**Syntaxin-binding protein 1 (STXBP1) in Equus caballus**

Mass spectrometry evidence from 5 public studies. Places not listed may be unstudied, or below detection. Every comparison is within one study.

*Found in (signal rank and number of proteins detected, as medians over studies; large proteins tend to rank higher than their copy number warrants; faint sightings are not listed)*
right atrium	#830 of 3900 (2 studies, 250 to 1400)
left ventricle	#1100 of 3600 (2 studies, 350 to 1800)
articular cartilage	#1300 of 3000 (1 study)
right ventricle	#1700 of 4600 (1 study)
left atrium	#1400 of 3100 (3 studies, 260 to 1500)
deep digital flexor tendon	#2600 of 3900 (1 study)
common digital extensor tendon	#2700 of 3800 (1 study)
superficial digital flexor tendon	#2900 of 4600 (1 study)